CPSF1 Cleavage and polyadenylation specificity factor subunit 1 in Homo sapiens (entries 1 to 275 of 827)

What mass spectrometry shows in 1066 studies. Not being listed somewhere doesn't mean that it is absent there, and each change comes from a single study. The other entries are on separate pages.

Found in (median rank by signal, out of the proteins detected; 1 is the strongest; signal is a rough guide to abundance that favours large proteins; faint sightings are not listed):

* OCI-Ly1 cells: no. 440 of 7900 (1 study)
* differentiated SH-SY5Y cells: no. 180 of 1300 (1 study)
* lung microvascular endothelial cells: no. 340 of 4600 (1 study)
* D283 Med cells: no. 510 of 9600 (1 study)
* cervical squamous cell carcinoma cells: no. 440 of 6300 (1 study)
* embryoid bodies: no. 510 of 7200 (1 study)
* Panc 10.05 cells: no. 470 of 5500 (1 study)
* iPSC-derived neural cells: no. 620 of 8300 (1 study)
* NCI-H1568 cells: no. 680 of 7200 (1 study)
* RT-112 cells: no. 410 of 2600 (2 studies, 160 to 670)
* TEX cells: no. 670 of 6800 (1 study)
* K029A cells: no. 670 of 6600 (1 study)
* N/TERT-1 keratinocytes: no. 740 of 6900 (1 study)
* medulloblastoma tumor: no. 810 of 8300 (1 study)
* iPSC-derived neuronal cells: no. 790 of 7600 (1 study)
* HBLAK cells: no. 450 of 2400 (1 study)
* NALM-6 cells: no. 830 of 8100 (1 study)
* VM-Cub-1 cells: no. 450 of 2400 (1 study)
* neuroepithelial stem cells: no. 530 of 3200 (1 study)
* Huh7 cells (Homo sapiens with SARS coronavirus): no. 750 of 6500 (1 study)
* embryonic stem cells: no. 780 of 7100 (6 studies, 520 to 3400)
* A549-ACE2 cells (Homo sapiens with Severe acute respiratory syndrome-related coronavirus): no. 720 of 5700 (1 study)
* ovarian clear cell carcinoma cells: no. 750 of 6100 (1 study)
* differentiated neurons: no. 540 of 3200 (1 study)
* SW1710 cells: no. 480 of 2500 (1 study)
* KBM-7 cells: no. 840 of 7500 (1 study)
* TIG-3 cells: no. 820 of 6700 (1 study)
* HEK293T cells (Homo sapiens with Severe acute respiratory syndrome coronavirus 2): no. 740 of 5200 (1 study)
* Huh7 cells (Homo sapiens with MERS coronavirus): no. 850 of 6900 (1 study)
* U1 cells (Homo sapiens with Human immunodeficiency virus 1): no. 860 of 6400 (1 study)
* SU.86.86 cells: no. 960 of 7900 (1 study)
* testis: no. 830 of 5700 (1 study)
* medulloblastoma: no. 970 of 7700 (2 studies, 790 to 1200)
* placenta barrier model: no. 940 of 7000 (1 study)
* CHME3 cells: no. 690 of 3800 (1 study)
* LS180 cells: no. 1200 of 11000 (1 study)
* hESC-derived organoids: no. 980 of 7200 (1 study)
* induced pluripotent stem cells: no. 990 of 7300 (18 studies, middle half 880 to 1200)
* H9 embryonic stem cells: no. 780 of 4600 (1 study)
* proximal tubular epithelial cells: no. 930 of 6400 (1 study)
* A549 cells (Homo sapiens with Human adenovirus C serotype 5): no. 880 of 5600 (1 study)
* cultured cancer cells: no. 1100 of 8300 (1 study)
* NCI-H929 cells: no. 1100 of 8500 (1 study)
* A673 cells: no. 920 of 5900 (2 studies, 870 to 970)
* TT cells: no. 1100 of 8100 (1 study)
* Flp-In T-REx 293 cells: no. 1100 of 8300 (1 study)
* SaOS-2 cells: no. 880 of 5400 (2 studies, 540 to 1200)
* KYSE-270 cells: no. 1100 of 8300 (1 study)
* urothelial cells (Homo sapiens with BK polyomavirus): no. 1100 of 7500 (1 study)
* giant cell tumor of bone cells: no. 1000 of 7000 (1 study)
* COR-L24 cells: no. 1100 of 8500 (1 study)
* OVCAR-8 cells: no. 970 of 6000 (3 studies, 450 to 2500)
* WaGa cells (Homo sapiens with Merkel cell polyomavirus): no. 810 of 4200 (1 study)
* fibroblasts (Homo sapiens with Human betaherpesvirus 5): no. 1000 of 6900 (1 study)
* 1321N1 cells: no. 1300 of 11000 (1 study)
* stem cell-derived cerebral organoids: no. 950 of 5600 (1 study)
* CD4+ T cells: no. 1100 of 7700 (3 studies, 1100 to 1800)
* neural stem cells: no. 1200 of 8400 (2 studies, 910 to 1400)
* MelJuSo cells: no. 920 of 5000 (2 studies, 200 to 1600)
* GSC456 glioblastoma stem cells: no. 1100 of 7000 (1 study)
* KM12L4a cells: no. 990 of 5600 (1 study)
* SCaBER cells: no. 970 of 5400 (1 study)
* BT-549 cells: no. 1100 of 7000 (3 studies, 800 to 1500)
* urothelial cells: no. 1200 of 7500 (1 study)
* thyroid: no. 630 of 2200 (1 study)
* A549 cells (Homo sapiens with Simian adenovirus Y25 with Severe acute respiratory syndrome coronavirus 2): no. 1100 of 6400 (1 study)
* HLE-B3 cells: no. 930 of 4600 (1 study)
* SNU-C5 cells (Homo sapiens with Escherichia coli): no. 1300 of 9100 (1 study)
* LS1034 cells: no. 1200 of 7900 (1 study)
* H441 cells: no. 1200 of 7600 (3 studies, 1100 to 2000)
* SF188 cells: no. 720 of 2800 (1 study)
* 1411H cells: no. 630 of 2100 (1 study)
* JJN-3 cells: no. 1300 of 8400 (1 study)
* RC-K8 cells: no. 1200 of 7800 (1 study)
* MKL-1 cells (Homo sapiens with Merkel cell polyomavirus): no. 870 of 3900 (1 study)
* A549-hACE2 cells (Homo sapiens with Severe acute respiratory syndrome coronavirus 2): no. 1100 of 6700 (1 study)
* RH36 cells: no. 910 of 4300 (1 study)
* osteosarcoma cells: no. 1200 of 7100 (1 study)
* fibroblasts (Homo sapiens with Murine respirovirus): no. 1200 of 7300 (1 study)
* A549-ACE2 cells: no. 1100 of 5700 (3 studies, 710 to 1800)
* AML blasts: no. 1100 of 5800 (2 studies, 890 to 1200)
* HL-60 cells: no. 1000 of 5400 (5 studies, 560 to 1700)
* peripheral blood AML blasts: no. 1000 of 5500 (1 study)
* T-ALL cells: no. 1200 of 7500 (1 study)
* umbilical vein endothelial cells: no. 1100 of 5900 (3 studies, 910 to 2400)
* iPSC-derived cardioids: no. 960 of 4600 (1 study)
* A549-hACE2 cells: no. 1200 of 6700 (1 study)
* 1BR3-hTERT cells: no. 1200 of 7400 (1 study)
* bone marrow stromal stem cells: no. 870 of 3700 (1 study)
* naive pluripotent stem cells: no. 940 of 4300 (1 study)
* renal proximal tubular epithelial cells: no. 1300 of 7500 (1 study)
* IGROV1 cells: no. 1000 of 5200 (1 study)
* acute myeloid leukemia cells: no. 950 of 4300 (1 study)
* RD cells: no. 1300 of 7700 (2 studies, 1000 to 1500)
* MDA-MB-435 cells: no. 650 of 2000 (1 study)
* PeTa cells: no. 880 of 3700 (1 study)
* SNU-C5 cells: no. 1300 of 8000 (1 study)
* CHP-212 cells: no. 640 of 1900 (1 study)
* HCCLM3 cells: no. 1100 of 5800 (1 study)
* mammary xenograft tumor (Homo sapiens with Mus musculus): no. 1300 of 8100 (1 study)
* 293T cells (Homo sapiens with Severe acute respiratory syndrome coronavirus 2): no. 1300 of 7600 (1 study)
* ventricular zone: no. 760 of 2600 (1 study)
* fibroblasts: no. 1200 of 6800 (5 studies, 760 to 1600)
* MEL202 R625G-DEG cells: no. 1300 of 7900 (1 study)
* SK-MEL-28 cells: no. 1300 of 7000 (2 studies, 1100 to 1400)
* KG-1 cells: no. 1200 of 6000 (1 study)
* A549-ACE2 cells (Homo sapiens with Severe acute respiratory syndrome coronavirus 2): no. 1100 of 5700 (3 studies, 700 to 1900)
* pleura: no. 1100 of 5500 (1 study)
* LNCaP AI cells: no. 1300 of 6700 (1 study)
* peripheral blood leukemia cells: no. 1200 of 5600 (3 studies, 970 to 1200)
* LM2 cells: no. 1300 of 7400 (1 study)
* renal proximal tubular epithelial cells (Homo sapiens with BK polyomavirus): no. 1400 of 7500 (1 study)
* BT-474 cells: no. 1200 of 5800 (4 studies, 990 to 1500)
* skeletal muscle myotubes: no. 940 of 3600 (1 study)
* T24 cells: no. 1200 of 5700 (3 studies, 860 to 2000)
* NB1 cells: no. 1500 of 8300 (2 studies, 1100 to 1900)
* CD4+CCR6+ T cells: no. 1100 of 5000 (1 study)
* EOL-1 cells: no. 1200 of 5900 (1 study)
* Kasumi-1 cells: no. 1100 of 4500 (3 studies, 660 to 1400)
* peripheral blood mononuclear cells: no. 1300 of 6100 (4 studies, 420 to 3900)
* mesenchymal stem cells: no. 1400 of 6900 (2 studies, 530 to 2200)
* cancer cell lines: no. 1400 of 6900 (2 studies, 1000 to 1800)
* iPSC-derived podocytes: no. 980 of 3400 (1 study)
* 293T cells: no. 1200 of 5400 (2 studies, 1200 to 1300)
* SW1463 cells: no. 1600 of 8600 (1 study)
* CD34+ hematopoietic stem/progenitor cells: no. 1400 of 7000 (1 study)
* SIG-M5 cells: no. 1300 of 5800 (1 study)
* MOLT-4 cells: no. 1300 of 5600 (2 studies, 750 to 1800)
* RKO cells: no. 1200 of 5200 (9 studies, middle half 1200 to 1500)
* Huh7 cells: no. 1500 of 7300 (10 studies, middle half 1100 to 2100)
* Mono-Mac-6 cells: no. 1300 of 6000 (1 study)
* Merkel cell carcinoma xenograft tumor (Homo sapiens with Mus musculus): no. 1800 of 11000 (1 study)
* HMC3 cells: no. 1600 of 8100 (2 studies, 1400 to 1700)
* liver sinusoidal endothelial cells: no. 1400 of 6800 (1 study)
* glioma stem cells: no. 1500 of 7000 (3 studies, 1300 to 2100)
* A549 cells (Homo sapiens with Influenza B virus): no. 1300 of 5300 (1 study)
* U-87 MG cells: no. 1500 of 7400 (3 studies, 1400 to 1900)
* KG-1a cells: no. 1400 of 6000 (1 study)
* MM6 cells: no. 1300 of 5900 (1 study)
* HEL92.1.7 cells: no. 1300 of 5800 (1 study)
* esophageal epithelium: no. 880 of 2500 (1 study)
* iPSC-derived cardiac cells: no. 1500 of 6800 (1 study)
* U937 cells: no. 1400 of 5800 (5 studies, 700 to 1600)
* MAST109 cells: no. 1700 of 8700 (1 study)
* chronic lymphocytic leukemia cells: no. 1100 of 3800 (3 studies, 840 to 1400)
* trophectoderm-like cells: no. 1700 of 8600 (1 study)
* MDA-MB-468 cells: no. 1400 of 6200 (4 studies, 1100 to 1600)
* Hep3B2.1-7 cells: no. 1500 of 6600 (1 study)
* Mast97 cells: no. 1700 of 8700 (1 study)
* HSMM-C3 cells: no. 1200 of 4100 (1 study)
* A549 cells (Homo sapiens with Influenza A virus): no. 1700 of 8600 (3 studies, 960 to 2700)
* A2780 cells: no. 1600 of 7300 (3 studies, 1300 to 1700)
* Burkitt lymphoma tumor: no. 1300 of 4900 (1 study)
* iPS cells: no. 1100 of 3400 (5 studies, 710 to 1300)
* Calu-3 cells (Homo sapiens with Severe acute respiratory syndrome coronavirus 2): no. 1600 of 7400 (4 studies, 840 to 2100)
* naive T cells: no. 1300 of 5400 (1 study)
* OCI-AML2 cells: no. 1300 of 5200 (2 studies, 1200 to 1500)
* lymphoblastoid cells: no. 1100 of 3600 (2 studies, 900 to 1300)
* kidney tubular epithelial cells: no. 1800 of 9200 (1 study)
* peripheral blood leukocytes: no. 1200 of 4100 (1 study)
* PLB-985 cells: no. 1400 of 5900 (1 study)
* osteoblasts: no. 1600 of 7100 (1 study)
* PSN1 cells: no. 1800 of 8900 (1 study)
* colon organoids: no. 1400 of 5400 (2 studies, 1300 to 1400)
* JeKo-1 cells: no. 1400 of 5500 (1 study)
* MO3.13 cells: no. 920 of 2400 (2 studies, 840 to 990)
* SCC13 cells: no. 1200 of 4400 (1 study)
* Calu-3 cells: no. 1600 of 7400 (2 studies, 1100 to 2100)
* cortical plate: no. 950 of 2600 (1 study)
* MOLM-13 cells: no. 1300 of 4800 (4 studies, 880 to 1600)
* SK-N-BE(2) cells (Homo sapiens with Human alphaherpesvirus 3): no. 1400 of 5600 (1 study)
* U2OS cells: no. 1300 of 4800 (20 studies, middle half 730 to 1800)
* Ewing sarcoma cells: no. 1600 of 7300 (1 study)
* iPSC-derived microglia: no. 1500 of 6700 (2 studies, 1300 to 1800)
* neuroblastoma cells: no. 1200 of 3800 (1 study)
* urothelial tumoroids: no. 1200 of 3800 (1 study)
* Jurkat cells: no. 1500 of 6300 (16 studies, middle half 1300 to 1700)
* pancreatic neuroendocrine neoplasm: no. 1600 of 7000 (1 study)
* THP-1 cells: no. 1300 of 4600 (18 studies, middle half 1100 to 1600)
* HFFF2 cells (Homo sapiens with Human betaherpesvirus 5): no. 1600 of 6800 (1 study)
* SEM cells: no. 1700 of 8100 (1 study)
* T2 cells: no. 1300 of 4700 (1 study)
* MIA PaCa-2 cells: no. 1500 of 6100 (9 studies, middle half 1000 to 1800)
* gastric cancer cell lines: no. 1700 of 7500 (1 study)
* NIH:OVCAR-3 cells: no. 1300 of 4900 (1 study)
* OCI-AML5 cells: no. 1500 of 5900 (1 study)
* MCF10A cells: no. 1600 of 7200 (5 studies, 1300 to 2100)
* LP-1 cells: no. 1700 of 8100 (1 study)
* pancreatic cancer cells: no. 1500 of 6300 (3 studies, 1200 to 2100)
* ME-1 cells: no. 1500 of 5800 (1 study)
* HPAC cells: no. 1500 of 6100 (1 study)
* lung adenocarcinoma cells: no. 1600 of 7100 (2 studies, 530 to 2700)
* ES-2 cells: no. 1300 of 4800 (1 study)
* small airway: no. 990 of 2600 (1 study)
* SW620 cells: no. 1600 of 6500 (5 studies, 1000 to 2600)
* RPMI-8226 cells: no. 1500 of 6200 (2 studies, 1200 to 1800)
* OVSAHO cells: no. 1400 of 5000 (1 study)
* OVCAR-3 cells: no. 1800 of 8700 (2 studies, 1700 to 1900)
* iPSC-derived cardiomyocytes: no. 1500 of 6100 (6 studies, 410 to 3100)
* BT-20 cells: no. 1500 of 6000 (2 studies, 750 to 2300)
* lentoid bodies: no. 1800 of 8700 (1 study)
* pericytes: no. 1600 of 6500 (1 study)
* UM-UC-3 cells: no. 1300 of 4100 (2 studies, 720 to 1800)
* OV231 cells: no. 1700 of 7200 (1 study)
* MDA-MB-231-LM2 cells: no. 1500 of 5600 (1 study)
* iPSC-derived cardiomyocyte differentiation culture: no. 1300 of 4400 (1 study)
* HFFF-TERT fibroblasts (Homo sapiens with Human betaherpesvirus 5): no. 1600 of 7000 (2 studies, 1600 to 1700)
* ERα-CALUX cells: no. 1400 of 4700 (1 study)
* transplanted colon organoids: no. 1400 of 4700 (1 study)
* foreskin fibroblasts: no. 1700 of 7200 (1 study)
* pelvis: no. 1500 of 5400 (1 study)
* ChiPS4 cells: no. 1200 of 3900 (1 study)
* VCaP cells: no. 1600 of 6300 (2 studies, 1100 to 2000)
* neural progenitor cells: no. 1600 of 6500 (4 studies, 820 to 2600)
* OMM2.3 cells: no. 1100 of 3300 (1 study)
* HEK293T cells: no. 1500 of 5500 (41 studies, middle half 1200 to 2100)
* hepatic progenitor cells: no. 1200 of 3400 (1 study)
* THP-1 macrophages (Homo sapiens with Vaccinia virus): no. 1700 of 7200 (1 study)
* B cells: no. 1100 of 2900 (3 studies, 670 to 1200)
* AML cells: no. 1500 of 5800 (4 studies, 1200 to 1900)
* HAP1 cells: no. 1700 of 7000 (12 studies, middle half 1200 to 1800)
* RS4;11 cells: no. 1500 of 5800 (1 study)
* SD-1 cells: no. 1500 of 5700 (1 study)
* memory T cells: no. 1500 of 5500 (1 study)
* A-498 cells: no. 1700 of 7400 (1 study)
* SUIT-2.028 cells: no. 840 of 1700 (1 study)
* hepatocyte-like cells: no. 1100 of 3300 (1 study)
* K562 cells: no. 1600 of 6000 (22 studies, middle half 1200 to 2500)
* tumor: no. 1600 of 6200 (1 study)
* B-ALL cells: no. 860 of 1800 (1 study)
* HepG2 cells: no. 1600 of 6000 (20 studies, middle half 1500 to 1900)
* prostate cancer cells: no. 1800 of 8400 (2 studies, 1100 to 2600)
* Caco-2 cells: no. 1500 of 5200 (5 studies, 260 to 2000)
* hCMEC/D3 cells: no. 1500 of 5500 (2 studies, 820 to 2200)
* urothelial tumor cells: no. 1200 of 3700 (1 study)
* GP2d cells: no. 1600 of 6200 (1 study)
* PL-21 cells: no. 1500 of 5700 (1 study)
* HUVEC-CS cells: no. 1600 of 5900 (1 study)
* cerebral organoids: no. 1600 of 6500 (6 studies, 1100 to 1900)
* SK-OV-3 cells: no. 1400 of 4900 (2 studies, 1300 to 1600)
* vertebra: no. 1600 of 5700 (1 study)
* bone marrow mesenchymal stem cells: no. 1500 of 5500 (2 studies, 1300 to 1700)
* AsPC-1 cells: no. 1500 of 5300 (2 studies, 1400 to 1600)
* ML-2 cells: no. 1600 of 5800 (1 study)
* dermal microvascular endothelial cells: no. 1700 of 6700 (2 studies, 1500 to 1900)
* MV4-11 cells: no. 1600 of 6300 (6 studies, 1000 to 2200)
* SKM-1 cells: no. 1600 of 6000 (1 study)
* Caco-2 cells (Homo sapiens with Severe acute respiratory syndrome coronavirus 2): no. 1500 of 5100 (4 studies, 1400 to 2300)
* KCNR cells: no. 1900 of 8700 (1 study)
* SUM159PT cells: no. 1500 of 5600 (5 studies, 1300 to 3600)
* hTERT RPE-1 cells: no. 1800 of 7100 (3 studies, 1200 to 2700)
* trigeminal ganglion: no. 1000 of 2300 (1 study)
* PNT1A cells: no. 1500 of 5300 (1 study)
* SH-SY5Y cells: no. 1800 of 7300 (14 studies, middle half 1500 to 2100)
* CD8+ CAR-T cells: no. 1700 of 6400 (1 study)
* THP-1 cells (Homo sapiens with Semliki Forest virus): no. 1500 of 4900 (1 study)
* U251 cells: no. 1600 of 5400 (3 studies, 1500 to 2100)
* SNU-423 cells: no. 1700 of 6600 (1 study)
* H460 cells: no. 1700 of 6500 (1 study)
* SET-2 cells: no. 1600 of 5900 (1 study)
* UT-7 cells: no. 1600 of 5900 (1 study)
* KM12 cells: no. 1600 of 5500 (2 studies, 1500 to 1700)
* pancreatic tumor: no. 1900 of 8200 (2 studies, 1600 to 2300)
* Hs 578T cells: no. 1600 of 5600 (2 studies, 1400 to 1700)
* RMG-1 cells: no. 1100 of 2500 (1 study)
* choroid plexus organoids: no. 1700 of 6300 (1 study)
* HT-1080 cells: no. 1700 of 6600 (4 studies, 1100 to 2900)
* PC-3 cells: no. 1700 of 6400 (9 studies, middle half 1400 to 2500)
* pericytes (Homo sapiens with Human immunodeficiency virus 1 with Severe acute respiratory syndrome coronavirus 2): no. 1800 of 6500 (1 study)
* ALL-SIL cells: no. 1300 of 3300 (1 study)
* telencephalic organoids: no. 1700 of 5900 (1 study)
* LUHMES cells: no. 1500 of 4700 (2 studies, 1500 to 1600)
* naive B cells: no. 1300 of 3300 (2 studies, 1100 to 1400)
* CD34+ bone marrow cells: no. 1400 of 4100 (1 study)
* SKOV3-IP1 cells: no. 1700 of 6300 (1 study)